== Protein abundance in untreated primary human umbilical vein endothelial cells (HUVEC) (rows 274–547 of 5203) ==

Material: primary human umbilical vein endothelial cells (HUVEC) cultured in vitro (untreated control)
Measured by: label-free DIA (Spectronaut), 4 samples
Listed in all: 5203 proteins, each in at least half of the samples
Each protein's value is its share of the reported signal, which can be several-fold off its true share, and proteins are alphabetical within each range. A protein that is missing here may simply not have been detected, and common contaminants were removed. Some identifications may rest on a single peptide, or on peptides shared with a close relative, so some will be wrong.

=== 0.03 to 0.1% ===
AAAS (Aladin) [Q9NRG9]
AARS1 (Alanine--tRNA ligase, cytoplasmic) [P49588]
ABCE1 (ATP-binding cassette sub-family E member 1) [P61221]
ACADVL (Very long-chain specific acyl-CoA dehydrogenase, mitochondrial) [P49748]
ACAT1 (Acetyl-CoA acetyltransferase, mitochondrial) [P24752]
ACTR3 (Actin-related protein 3) [P61158]
ADSS2 (Adenylosuccinate synthetase isozyme 2) [P30520]
AFDN (Afadin) [P55196]
AHCY (Adenosylhomocysteinase) [P23526]
AHNAK2 (Protein AHNAK2) [Q8IVF2]
AKAP12 (A-kinase anchor protein 12) [Q02952]
ALDH2 (Aldehyde dehydrogenase, mitochondrial) [P05091]
ALDOC (Fructose-bisphosphate aldolase C) [P09972]
ANXA3 (Annexin A3) [P12429]
APEX1 (DNA repair nuclease/redox regulator APEX1) [P27695]
ARF4 (ADP-ribosylation factor 4) [P18085]
ARHGDIA (Rho GDP-dissociation inhibitor 1) [P52565]
ARHGDIB (Rho GDP-dissociation inhibitor 2) [P52566]
ARL6IP5 (PRA1 family protein 3) [O75915]
ARPC1B (Actin-related protein 2/3 complex subunit 1B) [O15143]
ARPC2 (Actin-related protein 2/3 complex subunit 2) [O15144]
ARPC4 (Actin-related protein 2/3 complex subunit 4) [P59998]
ATP1A1 (Sodium/potassium-transporting ATPase subunit alpha-1) [P05023]
ATP2A2 (Sarcoplasmic/endoplasmic reticulum calcium ATPase 2) [P16615]
ATP6V1A (V-type proton ATPase catalytic subunit A) [P38606]
BANF1 (Barrier-to-autointegration factor) [O75531]
CAD (Multifunctional protein CAD) [P27708]
CAND1 (Cullin-associated NEDD8-dissociated protein 1) [Q86VP6]
CAPN1 (Calpain-1 catalytic subunit) [P07384]
CAPNS1 (Calpain small subunit 1) [P04632]
CAPZA1 (F-actin-capping protein subunit alpha-1) [P52907]
CAPZB (F-actin-capping protein subunit beta) [P47756]
CDC42 (Cell division control protein 42 homolog) [P60953]
CHD2 (Chromodomain-helicase-DNA-binding protein 2) [O14647]
CLIC4 (Chloride intracellular channel protein 4) [Q9Y696]
CNDP2 (Cytosolic non-specific dipeptidase) [Q96KP4]
COLGALT1 (Procollagen galactosyltransferase 1) [Q8NBJ5]
COPB2 (Coatomer subunit beta') [P35606]
COPE (Coatomer subunit epsilon) [O14579]
COPG1 (Coatomer subunit gamma-1) [Q9Y678]
CORO1C (Coronin-1C) [Q9ULV4]
CRIP2 (Cysteine-rich protein 2) [P52943]
CRTAP (Cartilage-associated protein) [O75718]
CSE1L (Exportin-2) [P55060]
CSTB (Cystatin-B) [P04080]
CTNNB1 (Catenin beta-1) [P35222]
CTNND1 (Catenin delta-1) [O60716]
CTTN (Src substrate cortactin) [Q14247]
CYB5R3 (NADH-cytochrome b5 reductase 3) [P00387]
DBN1 (Drebrin) [Q16643]
DCTN2 (Dynactin subunit 2) [Q13561]
DDB1 (DNA damage-binding protein 1) [Q16531]
DDOST (Dolichyl-diphosphooligosaccharide--protein glycosyltransferase 48 kDa subunit) [P39656]
DDX1 (ATP-dependent RNA helicase DDX1) [Q92499]
DDX17 (Probable ATP-dependent RNA helicase DDX17) [Q92841]
DHX15 (ATP-dependent RNA helicase DHX15) [O43143]
DSTN (Destrin) [P60981]
ECE1 (Endothelin-converting enzyme 1) [P42892]
ECSIT (Evolutionarily conserved signaling intermediate in Toll pathway, mitochondrial) [Q9BQ95]
EEA1 (Early endosome antigen 1) [Q15075]
EEF1B2 (Elongation factor 1-beta) [P24534]
EFTUD2 (116 kDa U5 small nuclear ribonucleoprotein component) [Q15029]
EHD1 (EH domain-containing protein 1) [Q9H4M9]
EHD3 (EH domain-containing protein 3) [Q9NZN3]
EHD4 (EH domain-containing protein 4) [Q9H223]
EIF2S1 (Eukaryotic translation initiation factor 2 subunit 1) [P05198]
EIF2S3 (Eukaryotic translation initiation factor 2 subunit 3) [P41091]
EIF3B (Eukaryotic translation initiation factor 3 subunit B) [P55884]
EIF3L (Eukaryotic translation initiation factor 3 subunit L) [Q9Y262]
EIF4A3 (Eukaryotic initiation factor 4A-III) [P38919]
EIF4G1 (Eukaryotic translation initiation factor 4 gamma 1) [Q04637]
ENO3 (Beta-enolase) [P13929]
EPHA2 (Ephrin type-A receptor 2) [P29317]
EPRS1 (Bifunctional glutamate/proline--tRNA ligase) [P07814]
ERP29 (Endoplasmic reticulum resident protein 29) [P30040]
ESYT1 (Extended synaptotagmin-1) [Q9BSJ8]
FH (Fumarate hydratase, mitochondrial) [P07954]
FKBP10 (Peptidyl-prolyl cis-trans isomerase FKBP10) [Q96AY3]
FN1 (Fibronectin) [P02751]
FUBP1 (Far upstream element-binding protein 1) [Q96AE4]
FUS (RNA-binding protein FUS) [P35637]
G3BP1 (Ras GTPase-activating protein-binding protein 1) [Q13283]
G6PD (Glucose-6-phosphate 1-dehydrogenase) [P11413]
GARIN3 (Golgi-associated RAB2 interactor protein 3) [Q8TC56]
GARS1 (Glycine--tRNA ligase) [P41250]
GBE1 (1,4-alpha-glucan-branching enzyme) [Q04446]
GCN1 (Stalled ribosome sensor GCN1) [Q92616]
GLE1 (mRNA export factor GLE1) [Q53GS7]
GLO1 (Lactoylglutathione lyase) [Q04760]
GLUD1 (Glutamate dehydrogenase 1, mitochondrial) [P00367]
GNB1 (Guanine nucleotide-binding protein G(I)/G(S)/G(T) subunit beta-1) [P62873]
GNS (N-acetylglucosamine-6-sulfatase) [P15586]
GPX1 (Glutathione peroxidase 1) [P07203]
H1-2 (Histone H1.2) [P16403]
H1-4 (Histone H1.4) [P10412]
HBS1L (HBS1-like protein) [Q9Y450]
HDGF (Hepatoma-derived growth factor) [P51858]
HEATR1 (HEAT repeat-containing protein 1) [Q9H583]
HMGB1 (High mobility group protein B1) [P09429]
HMOX1 (Heme oxygenase 1) [P09601]
HNRNPA3 (Heterogeneous nuclear ribonucleoprotein A3) [P51991]
HNRNPDL (Heterogeneous nuclear ribonucleoprotein D-like) [O14979]
HNRNPR (Heterogeneous nuclear ribonucleoprotein R) [O43390]
HNRNPUL2 (Heterogeneous nuclear ribonucleoprotein U-like protein 2) [Q1KMD3]
HSD17B4 (Peroxisomal multifunctional enzyme type 2) [P51659]
HSPA4 (Heat shock 70 kDa protein 4) [P34932]
HSPA7 (Putative heat shock 70 kDa protein 7) [P48741]
HSPG2 (Basement membrane-specific heparan sulfate proteoglycan core protein) [P98160]
HSPH1 (Heat shock protein 105 kDa) [Q92598]
IARS1 (Isoleucine--tRNA ligase, cytoplasmic) [P41252]
ICAM2 (Intercellular adhesion molecule 2) [P13598]
IDH2 (Isocitrate dehydrogenase [NADP], mitochondrial) [P48735]
IFI16 (Gamma-interferon-inducible protein 16) [Q16666]
IGF2BP3 (Insulin-like growth factor 2 mRNA-binding protein 3) [O00425]
IL6ST (Interleukin-6 receptor subunit beta) [P40189]
ILF2 (Interleukin enhancer-binding factor 2) [Q12905]
ITGA5 (Integrin alpha-5) [P08648]
ITGAV (Integrin alpha-V) [P06756]
KCTD12 (BTB/POZ domain-containing protein KCTD12) [Q96CX2]
KHSRP (Far upstream element-binding protein 2) [Q92945]
KIF5B (Kinesin-1 heavy chain) [P33176]
LAMP1 (Lysosome-associated membrane glycoprotein 1) [P11279]
LAP3 (Cytosol aminopeptidase) [P28838]
LARS1 (Leucine--tRNA ligase, cytoplasmic) [Q9P2J5]
LASP1 (LIM and SH3 domain protein 1) [Q14847]
LMNB2 (Lamin-B2) [Q03252]
LRRC59 (Leucine-rich repeat-containing protein 59) [Q96AG4]
LTA4H (Leukotriene A-4 hydrolase) [P09960]
MACROH2A1 (Core histone macro-H2A.1) [O75367]
MAP1B (Microtubule-associated protein 1B) [P46821]
MAPK1 (Mitogen-activated protein kinase 1) [P28482]
MAPRE1 (Microtubule-associated protein RP/EB family member 1) [Q15691]
MDH1 (Malate dehydrogenase, cytoplasmic) [P40925]
MESD (LRP chaperone MESD) [Q14696]
METAP2 (Methionine aminopeptidase 2) [P50579]
MIF (Macrophage migration inhibitory factor) [P14174]
MTHFD1 (C-1-tetrahydrofolate synthase, cytoplasmic) [P11586]
MYH14 (Myosin-14) [Q7Z406]
NACA (Nascent polypeptide-associated complex subunit alpha, muscle-specific form) [E9PAV3]
NAMPT (Nicotinamide phosphoribosyltransferase) [P43490]
NAP1L1 (Nucleosome assembly protein 1-like 1) [P55209]
NARS1 (Asparagine--tRNA ligase, cytoplasmic) [O43776]
NCOR2 (Nuclear receptor corepressor 2) [Q9Y618]
NIBAN2 (Protein Niban 2) [Q96TA1]
NME1 (Nucleoside diphosphate kinase A) [P15531]
NOS3 (Nitric oxide synthase 3) [P29474]
NPEPPS (Puromycin-sensitive aminopeptidase) [P55786]
NUMA1 (Nuclear mitotic apparatus protein 1) [Q14980]
OLA1 (Obg-like ATPase 1) [Q9NTK5]
OPA1 (Dynamin-like GTPase OPA1, mitochondrial) [O60313]
PA2G4 (Proliferation-associated protein 2G4) [Q9UQ80]
PAICS (Bifunctional phosphoribosylaminoimidazole carboxylase/phosphoribosylaminoimidazole succinocarboxamide synthetase) [P22234]
PARP1 (Poly [ADP-ribose] polymerase 1) [P09874]
PCBP1 (Poly(rC)-binding protein 1) [Q15365]
PCNA (Proliferating cell nuclear antigen) [P12004]
PDCD6IP (Programmed cell death 6-interacting protein) [Q8WUM4]
PDLIM1 (PDZ and LIM domain protein 1) [O00151]
PDLIM5 (PDZ and LIM domain protein 5) [Q96HC4]
PEBP1 (Phosphatidylethanolamine-binding protein 1) [P30086]
PEPD (Xaa-Pro dipeptidase) [P12955]
PFKL (ATP-dependent 6-phosphofructokinase, liver type) [P17858]
PHB2 (Prohibitin-2) [Q99623]
PLOD1 (Procollagen-lysine,2-oxoglutarate 5-dioxygenase 1) [Q02809]
PLXND1 (Plexin-D1) [Q9Y4D7]
POP1 (Ribonucleases P/MRP protein subunit POP1) [Q99575]
PPA1 (Inorganic pyrophosphatase) [Q15181]
PPP2CB (Serine/threonine-protein phosphatase 2A catalytic subunit beta isoform) [P62714]
PRDX3 (Thioredoxin-dependent peroxide reductase, mitochondrial) [P30048]
PRDX5 (Peroxiredoxin-5, mitochondrial) [P30044]
PRXL2A (Peroxiredoxin-like 2A) [Q9BRX8]
PSMA1 (Proteasome subunit alpha type-1) [P25786]
PSMA2 (Proteasome subunit alpha type-2) [P25787]
PSMA4 (Proteasome subunit alpha type-4) [P25789]
PSMA5 (Proteasome subunit alpha type-5) [P28066]
PSMA7 (Proteasome subunit alpha type-7) [O14818]
PSMB1 (Proteasome subunit beta type-1) [P20618]
PSMB4 (Proteasome subunit beta type-4) [P28070]
PSMC1 (26S proteasome regulatory subunit 4) [P62191]
PSMC2 (26S proteasome regulatory subunit 7) [P35998]
PSMC3 (26S proteasome regulatory subunit 6A) [P17980]
PSMC5 (26S proteasome regulatory subunit 8) [P62195]
PSMC6 (26S proteasome regulatory subunit 10B) [P62333]
PSMD1 (26S proteasome non-ATPase regulatory subunit 1) [Q99460]
PSMD11 (26S proteasome non-ATPase regulatory subunit 11) [O00231]
PSMD2 (26S proteasome non-ATPase regulatory subunit 2) [Q13200]
PSMD3 (26S proteasome non-ATPase regulatory subunit 3) [O43242]
PSME1 (Proteasome activator complex subunit 1) [Q06323]
PYGB (Glycogen phosphorylase, brain form) [P11216]
RAB11A (Ras-related protein Rab-11A) [P62491]
RAB6A (Ras-related protein Rab-6A) [P20340]
RAB7A (Ras-related protein Rab-7a) [P51149]
RAC1 (Ras-related C3 botulinum toxin substrate 1) [P63000]
RALB (Ras-related protein Ral-B) [P11234]
RAP1B (Ras-related protein Rap-1b) [P61224]
RARS1 (Arginine--tRNA ligase, cytoplasmic) [P54136]
RBMX (RNA-binding motif protein, X chromosome) [P38159]
RNF13 (E3 ubiquitin-protein ligase RNF13) [O43567]
RNPEP (Aminopeptidase B) [Q9H4A4]
RPL10 (Large ribosomal subunit protein uL16) [P27635]
RPL10A (Large ribosomal subunit protein uL1) [P62906]
RPL11 (Large ribosomal subunit protein uL5) [P62913]
RPL13A (Large ribosomal subunit protein uL13) [P40429]
RPL14 (Large ribosomal subunit protein eL14) [P50914]
RPL15 (Large ribosomal subunit protein eL15) [P61313]
RPL17 (Large ribosomal subunit protein uL22) [P18621]
RPL18A (Large ribosomal subunit protein eL20) [Q02543]
RPL19 (Large ribosomal subunit protein eL19) [P84098]
RPL21 (Large ribosomal subunit protein eL21) [P46778]
RPL23A (Large ribosomal subunit protein uL23) [P62750]
RPL26 (Large ribosomal subunit protein uL24) [P61254]
RPL27A (Large ribosomal subunit protein uL15) [P46776]
RPL32 (Large ribosomal subunit protein eL32) [P62910]
RPL35 (Large ribosomal subunit protein uL29) [P42766]
RPL35A (Large ribosomal subunit protein eL33) [P18077]
RPL5 (Large ribosomal subunit protein uL18) [P46777]
RPS10 (Small ribosomal subunit protein eS10) [P46783]
RPS12 (Small ribosomal subunit protein eS12) [P25398]
RPS15 (Small ribosomal subunit protein uS19) [P62841]
RPS17 (Small ribosomal subunit protein eS17) [P08708]
RPS24 (Small ribosomal subunit protein eS24) [P62847]
RPS25 (Small ribosomal subunit protein eS25) [P62851]
RPS28 (Small ribosomal subunit protein eS28) [P62857]
RPS5 (Small ribosomal subunit protein uS7) [P46782]
RPS6 (Small ribosomal subunit protein eS6) [P62753]
RTCB (RNA-splicing ligase RtcB homolog) [Q9Y3I0]
RTN4 (Reticulon-4) [Q9NQC3]
RTRAF (RNA transcription, translation and transport factor protein) [Q9Y224]
RUVBL2 (RuvB-like 2) [Q9Y230]
S100A11 (Protein S100-A11) [P31949]
SCARB2 (Lysosome membrane protein 2) [Q14108]
SEC23A (Protein transport protein Sec23A) [Q15436]
SEC31A (Protein transport protein Sec31A) [O94979]
SEPTIN2 (Septin-2) [Q15019]
SEPTIN7 (Septin-7) [Q16181]
SERPINB6 (Serpin B6) [P35237]
SERPINB9 (Serpin B9) [P50453]
SERPINE1 (Plasminogen activator inhibitor 1) [P05121]
SET (Protein SET) [Q01105]
SF3B1 (Splicing factor 3B subunit 1) [O75533]
SF3B2 (Splicing factor 3B subunit 2) [Q13435]
SF3B3 (Splicing factor 3B subunit 3) [Q15393]
SH3BGRL3 (SH3 domain-binding glutamic acid-rich-like protein 3) [Q9H299]
SHMT2 (Serine hydroxymethyltransferase, mitochondrial) [P34897]
SNRNP200 (U5 small nuclear ribonucleoprotein 200 kDa helicase) [O75643]
SNRPD3 (Small nuclear ribonucleoprotein Sm D3) [P62318]
SOD1 (Superoxide dismutase [Cu-Zn]) [P00441]
SRSF1 (Serine/arginine-rich splicing factor 1) [Q07955]
SRSF3 (Serine/arginine-rich splicing factor 3) [P84103]
SSB (Lupus La protein) [P05455]
ST13 (Hsc70-interacting protein) [P50502]
STAT1 (Signal transducer and activator of transcription 1-alpha/beta) [P42224]
SYNE3 (Nesprin-3) [Q6ZMZ3]
TALDO1 (Transaldolase) [P37837]
TARS1 (Threonine--tRNA ligase 1, cytoplasmic) [P26639]
TFRC (Transferrin receptor protein 1) [P02786]
TJP2 (Tight junction protein 2) [Q9UDY2]
TPP1 (Tripeptidyl-peptidase 1) [O14773]
TPR (Nucleoprotein TPR) [P12270]
TUBA8 (Tubulin alpha-8 chain) [Q9NY65]
TXN (Thioredoxin) [P10599]
UBE2N (Ubiquitin-conjugating enzyme E2 N) [P61088]
UBR4 (E3 ubiquitin-protein ligase UBR4) [Q5T4S7]
UCHL1 (Ubiquitin carboxyl-terminal hydrolase isozyme L1) [P09936]
UGGT1 (UDP-glucose:glycoprotein glucosyltransferase 1) [Q9NYU2]
USP5 (Ubiquitin carboxyl-terminal hydrolase 5) [P45974]
UTS2 (Urotensin-2) [O95399]
VARS1 (Valine--tRNA ligase) [P26640]
VPS35 (Vacuolar protein sorting-associated protein 35) [Q96QK1]
WARS1 (Tryptophan--tRNA ligase, cytoplasmic) [P23381]
XPO1 (Exportin-1) [O14980]
YBX1 (Y-box-binding protein 1) [P67809]
YWHAG (14-3-3 protein gamma) [P61981]
YWHAQ (14-3-3 protein theta) [P27348]
ZYX (Zyxin) [Q15942]